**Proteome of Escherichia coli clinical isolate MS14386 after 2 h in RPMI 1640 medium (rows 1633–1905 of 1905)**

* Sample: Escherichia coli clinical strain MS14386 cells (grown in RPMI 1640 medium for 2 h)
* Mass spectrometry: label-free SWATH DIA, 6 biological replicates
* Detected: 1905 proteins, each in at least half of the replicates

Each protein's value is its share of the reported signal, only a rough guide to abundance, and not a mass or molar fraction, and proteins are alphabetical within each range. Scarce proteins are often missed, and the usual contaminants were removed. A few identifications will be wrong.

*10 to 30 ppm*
Gene name,Protein id,Protein name
arnA,P77398,Bifunctional polymyxin resistance protein ArnA
azoR,P41407,FMN-dependent NADH:quinone oxidoreductase
bcsZ,P37651,Endoglucanase
bioH,P13001,Pimeloyl-[acyl-carrier protein] methyl ester esterase
ccmH,P0ABM9,Cytochrome c-type biogenesis protein CcmH
cdh,P06282,CDP-diacylglycerol pyrophosphatase
chaB,P0AE63,Putative cation transport regulator ChaB
csiE,P54901,Stationary phase-inducible protein CsiE
csrA,P69913,Carbon storage regulator
cusR,P0ACZ8,Transcriptional regulatory protein CusR
cycA,P0AAE0,D-serine/D-alanine/glycine transporter
dacB,P24228,D-alanyl-D-alanine carboxypeptidase DacB
dapF,P0A6K1,Diaminopimelate epimerase
dbpA,P21693,ATP-dependent RNA helicase DbpA
dcm,P0AED9,DNA-cytosine methyltransferase
dnaE,P10443,DNA polymerase III subunit alpha
dnaT,P0A8J2,Replication restart protein DnaT
dtd,P0A6M4,D-aminoacyl-tRNA deacylase
epmA,P0A8N7,Elongation factor P--(R)-beta-lysine ligase
etk,P38134,Tyrosine-protein kinase etk
fdnH,P0AAJ3,"Formate dehydrogenase, nitrate-inducible, iron-sulfur subunit"
fepA,P05825,Ferrienterobactin receptor
fhuC,P07821,Iron(3+)-hydroxamate import ATP-binding protein FhuC
fkpB,P0AEM0,FKBP-type 16 kDa peptidyl-prolyl cis-trans isomerase
fruK,P0AEW9,1-phosphofructokinase
frwB,P69816,PTS system fructose-like EIIB component 2
glnD,P27249,Bifunctional uridylyltransferase/uridylyl-removing enzyme
glrR,P0AFU4,Transcriptional regulatory protein GlrR
glsA2,P0A6W0,Glutaminase 2
gntK,P46859,Thermoresistant gluconokinase
gntR,P0ACP5,HTH-type transcriptional regulator GntR
greB,P30128,Transcription elongation factor GreB
holE,P0ABS8,DNA polymerase III subunit theta
hyaF,P19932,Hydrogenase-1 operon protein HyaF
kdpD,P21865,Sensor protein KdpD
lolC,P0ADC3,Lipoprotein-releasing system transmembrane protein LolC
lolE,P75958,Lipoprotein-releasing system transmembrane protein LolE
lpxD,P21645,UDP-3-O-(3-hydroxymyristoyl)glucosamine N-acyltransferase
mcbR,P76114,HTH-type transcriptional regulator McbR
metC,P06721,Cystathionine beta-lyase MetC
metI,P31547,D-methionine transport system permease protein MetI
mgtA,P0ABB8,"Magnesium-transporting ATPase, P-type 1"
mukF,P60293,Chromosome partition protein MukF
mutM,P05523,Formamidopyrimidine-DNA glycosylase
nikR,P0A6Z6,Nickel-responsive regulator
nudE,P45799,ADP compounds hydrolase NudE
nudF,Q93K97,ADP-ribose pyrophosphatase
nuoK,P0AFE4,NADH-quinone oxidoreductase subunit K
otnK,Q46889,3-oxo-tetronate kinase
paaY,P77181,Phenylacetic acid degradation protein PaaY
pabC,P28305,Aminodeoxychorismate lyase
paeA,P0AE45,Polyamine export protein
panE,P0A9J4,2-dehydropantoate 2-reductase
pdxY,P77150,Pyridoxal kinase PdxY
pflD,P32674,Probable dehydratase PflD
phrB,P00914,Deoxyribodipyrimidine photo-lyase
pncC,P0A6G3,Nicotinamide-nucleotide amidohydrolase PncC
prkB,P0AEX5,Probable phosphoribulokinase
ptsA,P32670,Multiphosphoryl transfer protein 2
puuC,P23883,NADP/NAD-dependent aldehyde dehydrogenase PuuC
qseB,P52076,Transcriptional regulatory protein QseB
rdsA,P37631,Ribosomal RNA dihydrouridine synthase
recC,P07648,RecBCD enzyme subunit RecC
rep,P09980,ATP-dependent DNA helicase Rep
rffH,P61887,Glucose-1-phosphate thymidylyltransferase 2
rlmA,P36999,23S rRNA (guanine(745)-N(1))-methyltransferase
rlmF,P75782,Ribosomal RNA large subunit methyltransferase F
rluA,P0AA37,Dual-specificity RNA pseudouridine synthase RluA
rnt,P30014,Ribonuclease T
rseA,P0AFX7,Anti-sigma-E factor RseA
rseP,P0AEH1,Regulator of sigma-E protease RseP
rsmF,P76273,Ribosomal RNA small subunit methyltransferase F
rstA,P52108,Transcriptional regulatory protein RstA
sbp,P0AG78,Sulfate-binding protein
sfsA,P0A823,Sugar fermentation stimulation protein A
srkA,P0C0K3,Stress response kinase A
tatE,P0A843,Sec-independent protein translocase protein TatE
tdcD,P11868,Propionate kinase
tus,P16525,DNA replication terminus site-binding protein
ulaR,P0A9W0,HTH-type transcriptional regulator UlaR
uxaB,P0A6L7,Altronate oxidoreductase
xdhA,Q46799,Putative xanthine dehydrogenase molybdenum-binding subunit XdhA
ybaA,P0AAQ6,Uncharacterized protein YbaA
ybdG,P0AAT4,Mechanosensing system component YbdG
ybjS,P75821,Uncharacterized protein YbjS
ycgN,P0A8L5,UPF0260 protein YcgN
yecJ,P0AD10,Uncharacterized protein YecJ
yejL,P0AD24,UPF0352 protein YejL
ygbI,P52598,Uncharacterized HTH-type transcriptional regulator YgbI
ygfM,P64557,Uncharacterized protein YgfM
yhaK,P42624,Pirin-like protein YhaK
yiaG,P0A9V5,Uncharacterized HTH-type transcriptional regulator YiaG
yjiN,P39385,Uncharacterized protein YjiN
yjjV,P39408,Uncharacterized metal-dependent hydrolase YjjV
yrfF,P45800,Putative membrane protein IgaA homolog
ytfB,P39310,Cell division protein YtfB

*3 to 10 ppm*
Gene name,Accession,Protein
aaaT,P46854,L-amino acid N-acetyltransferase AaaT
acrD,P24177,Probable aminoglycoside efflux pump
adiA,P28629,Biodegradative arginine decarboxylase
agaR,P0ACK2,Putative aga operon transcriptional repressor
agaV,P42904,N-acetylgalactosamine-specific phosphotransferase enzyme IIB component 2
alkA,P04395,DNA-3-methyladenine glycosylase 2
alkB,P05050,Alpha-ketoglutarate-dependent dioxygenase AlkB
amiD,P75820,N-acetylmuramoyl-L-alanine amidase AmiD
ampE,P0AE14,Protein AmpE
araA,P08202,L-arabinose isomerase
araB,P08204,Ribulokinase
argB,P0A6C8,Acetylglutamate kinase
argI,P04391,Ornithine carbamoyltransferase subunit I
arnC,P77757,Undecaprenyl-phosphate 4-deoxy-4-formamido-L-arabinose transferase
aroM,P0AE28,Protein AroM
artQ,P0AE34,Arginine ABC transporter permease protein ArtQ
baeS,P30847,Signal transduction histidine-protein kinase BaeS
basS,P30844,Sensor protein BasS
bisC,P20099,Biotin sulfoxide reductase
btsR,P0AFT5,Transcriptional regulatory protein BtsR
btsT,P39396,Pyruvate/proton symporter BtsT
ccp,P37197,Cytochrome c peroxidase Ccp
cheB,P07330,Protein-glutamate methylesterase/protein-glutamine glutaminase
cheW,P0A964,Chemotaxis protein CheW
cirA,P17315,Colicin I receptor
clcA,P37019,H(+)/Cl(-) exchange transporter ClcA
clsC,P75919,Cardiolipin synthase C
cobU,P0AE76,Bifunctional adenosylcobalamin biosynthesis protein CobU
cstA,P15078,Peptide transporter CstA
cusS,P77485,Sensor histidine kinase CusS
cysN,P23845,Sulfate adenylyltransferase subunit 1
cysP,P16700,Thiosulfate-binding protein
ddpA,P76128,"Probable D,D-dipeptide-binding periplasmic protein DdpA"
dgcP,P76245,Diguanylate cyclase DgcP
dppF,P37313,Dipeptide transport ATP-binding protein DppF
dsbD,P36655,Thiol:disulfide interchange protein DsbD
ebgR,P06846,HTH-type transcriptional regulator EbgR
emtA,P0C960,Endo-type membrane-bound lytic murein transglycosylase A
entC,P0AEJ2,Isochorismate synthase EntC
envC,P37690,Murein hydrolase activator EnvC
envZ,P0AEJ4,Sensor histidine kinase EnvZ
etp,P0ACZ2,Low molecular weight protein-tyrosine-phosphatase Etp
fadA,P21151,3-ketoacyl-CoA thiolase FadA
fadR,P0A8V6,Fatty acid metabolism regulator protein
flgE,P75937,Flagellar hook protein FlgE
flgH,P0A6S0,Flagellar L-ring protein
fliG,P0ABZ1,Flagellar motor switch protein FliG
gadE,P63204,Transcriptional regulator GadE
gcvA,P0A9F6,Glycine cleavage system transcriptional activator
ggaR,P0ACM5,HTH-type transcriptional regulator GgaR
ggt,P18956,Glutathione hydrolase proenzyme
ghxP,P0AF52,Guanine/hypoxanthine permease GhxP
glnK,P0AC55,Nitrogen regulatory protein GlnK
glnL,P0AFB5,Sensory histidine kinase/phosphatase NtrB
glnP,P0AEQ6,Glutamine transport system permease protein GlnP
glpR,P0ACL0,Glycerol-3-phosphate regulon repressor
gntT,P39835,High-affinity gluconate transporter
gspD,P45758,Putative secretin GspD
guaD,P76641,Guanine deaminase
gudX,Q46915,Glucarate dehydratase-related protein
hdfR,P0A8R9,HTH-type transcriptional regulator HdfR
hisI,P06989,Histidine biosynthesis bifunctional protein HisIE
hprS,P76339,Sensor histidine kinase HprS
hypF,P30131,Carbamoyltransferase HypF
insL3,P0CF93,Putative transposase InsL for insertion sequence element IS186C
lacZ,P00722,Beta-galactosidase
leuB,P30125,3-isopropylmalate dehydrogenase
lpxK,P27300,Tetraacyldisaccharide 4'-kinase
lpxL,P0ACV0,Lipid A biosynthesis lauroyltransferase
lrhA,P36771,Probable HTH-type transcriptional regulator LrhA
macA,P75830,Macrolide export protein MacA
macB,P75831,Macrolide export ATP-binding/permease protein MacB
malF,P02916,Maltose/maltodextrin transport system permease protein MalF
malZ,P21517,Maltodextrin glucosidase
mdoB,P39401,Phosphoglycerol transferase I
mdtA,P76397,Multidrug resistance protein MdtA
melR,P0ACH8,Melibiose operon regulatory protein
mlaE,P64606,Intermembrane phospholipid transport system permease protein MlaE
mnmC,P77182,tRNA 5-methylaminomethyl-2-thiouridine biosynthesis bifunctional protein MnmC
mobA,P32173,Molybdenum cofactor guanylyltransferase
mobB,P32125,Molybdopterin-guanine dinucleotide biosynthesis adapter protein
mscM,P39285,Miniconductance mechanosensitive channel MscM
napG,P0AAL3,Ferredoxin-type protein NapG
nei,P50465,Endonuclease 8
nth,P0AB83,Endonuclease III
nudG,P77788,CTP pyrophosphohydrolase
ogt,P0AFH0,Methylated-DNA--protein-cysteine methyltransferase
oppB,P0AFH2,Oligopeptide transport system permease protein OppB
otnI,Q46891,2-oxo-tetronate isomerase
paaZ,P77455,Bifunctional protein PaaZ
pbpG,P0AFI5,D-alanyl-D-alanine endopeptidase
pdeB,P77473,Probable cyclic di-GMP phosphodiesterase PdeB
pdeK,P37649,Probable cyclic di-GMP phosphodiesterase PdeK
phoQ,P23837,Sensor protein PhoQ
phoR,P08400,Phosphate regulon sensor protein PhoR
plsX,P27247,Phosphate acyltransferase
priA,P17888,Replication restart protein PriA
prmC,P0ACC1,Release factor glutamine methyltransferase
pspF,P37344,Psp operon transcriptional activator
rbsD,P04982,D-ribose pyranase
recG,P24230,ATP-dependent DNA helicase RecG
recJ,P21893,Single-stranded-DNA-specific exonuclease RecJ
recR,P0A7H6,Recombination protein RecR
relE,P0C077,mRNA interferase toxin RelE
rfaH,P0AFW0,Transcription antitermination protein RfaH
rnk,P0AFW4,Regulator of nucleoside diphosphate kinase
rspA,P38104,Starvation-sensing protein RspA
rssA,P0AFR0,NTE family protein RssA
rssB,P0AEV1,Regulator of RpoS
rsxC,P77611,Ion-translocating oxidoreductase complex subunit C
selU,P33667,tRNA 2-selenouridine synthase
syd,P0A8U0,Protein Syd
tdk,P23331,Thymidine kinase
thiB,P31550,Thiamine-binding periplasmic protein
tonB,P02929,Protein TonB
traB,P41067,Protein TraB
traG,P33790,Protein TraG
traV,P41069,Protein TraV
treF,P62601,Cytoplasmic trehalase
trmO,P28634,tRNA (adenine(37)-N6)-methyltransferase
ttcA,P76055,tRNA-cytidine(32) 2-sulfurtransferase
tusB,P45530,Protein TusB
tusC,P45531,Protein TusC
tyrA,P07023,T-protein
ugpC,P10907,sn-glycerol-3-phosphate import ATP-binding protein UgpC
waaY,P27240,Lipopolysaccharide core heptose(II) kinase WaaY
wecF,P56258,TDP-N-acetylfucosamine:lipid II N-acetylfucosaminyltransferase
wecG,P27836,UDP-N-acetyl-D-mannosaminuronic acid transferase
xseA,P04994,Exodeoxyribonuclease 7 large subunit
ybjT,P75822,Putative NAD(P)-binding protein YbjT
ycjG,P51981,L-Ala-D/L-Glu epimerase
ydhS,P77148,Uncharacterized protein YdhS
yebG,P0ACY9,Uncharacterized protein YebG
yedI,P46125,Inner membrane protein YedI
yefM,P69346,Antitoxin YefM
yegH,P76389,UPF0053 protein YegH
yfeW,P77619,Putative D-alanyl-D-alanine carboxypeptidase
yfhH,P37767,Uncharacterized HTH-type transcriptional regulator YfhH
ygaP,P55734,Thiosulfate sulfurtransferase YgaP
ygeX,P66899,Diaminopropionate ammonia-lyase
yggL,P38521,Uncharacterized protein YggL
yggT,P64564,Uncharacterized protein YggT
ygiQ,Q46861,UPF0313 protein YgiQ
yhhM,P37615,Uncharacterized protein YhhM
yiaJ,P37671,DNA-binding transcriptional repressor YiaJ
yidQ,P0ADM4,Uncharacterized protein YidQ
yieP,P31475,Uncharacterized HTH-type transcriptional regulator YieP
yjbB,P0AF43,Putative inorganic phosphate export protein YjbB
yjbD,P32685,Uncharacterized protein YjbD
yjcE,P32703,Uncharacterized Na(+)/H(+) exchanger YjcE
yjjU,P39407,Uncharacterized protein YjjU
ynfE,P77374,Putative dimethyl sulfoxide reductase chain YnfE
yoaA,P76257,ATP-dependent DNA helicase YoaA
yoaE,P0AEC0,UPF0053 inner membrane protein YoaE
yobA,P0AA57,Protein YobA
yodC,P64517,Uncharacterized protein YodC
yphG,P76585,Uncharacterized protein YphG
yqeA,Q46807,Carbamate kinase-like protein YqeA
yqjC,P42616,Protein YqjC
yuaH,Q9JMT1,Uncharacterized protein YuaH
zapE,P64612,Cell division protein ZapE
znuC,P0A9X1,Zinc import ATP-binding protein ZnuC
zraR,P14375,Transcriptional regulatory protein ZraR

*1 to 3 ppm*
Gene name,Accession,Protein name
chaC,P39163,Glutathione-specific gamma-glutamylcyclotransferase
cheZ,P0A9H9,Protein phosphatase CheZ
dmsD,P69853,Tat proofreading chaperone DmsD
hiuH,P76341,5-hydroxyisourate hydrolase
kefC,P03819,Glutathione-regulated potassium-efflux system protein KefC
mdlA,P77265,Multidrug resistance-like ATP-binding protein MdlA
pdhR,P0ACL9,Pyruvate dehydrogenase complex repressor
torR,P38684,TorCAD operon transcriptional regulatory protein TorR
traN,P24082,Mating pair stabilization protein TraN
ubiV,P45475,Ubiquinone biosynthesis protein UbiV
wzzB,P76372,Chain length determinant protein
ybiY,P75794,Putative pyruvate formate-lyase 3-activating enzyme
yehX,P33360,Glycine betaine uptake system ATP-binding protein YehX
yqeB,Q46808,Uncharacterized protein YqeB